SOAT1 – O-acyltransferase, Chlorocebus sabaeus

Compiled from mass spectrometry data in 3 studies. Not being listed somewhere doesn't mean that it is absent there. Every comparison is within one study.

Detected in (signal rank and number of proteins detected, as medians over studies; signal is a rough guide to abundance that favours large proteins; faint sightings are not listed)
• Vero E6 cells; rank 1300 of 5100 (2 studies, 1100 to 1500)
• Vero E6 cells (Chlorocebus sabaeus with Severe acute respiratory syndrome coronavirus 2); rank 1400 of 5200 (2 studies, 1200 to 1600)
• COS-7 cells; rank 3500 of 7900 (1 study)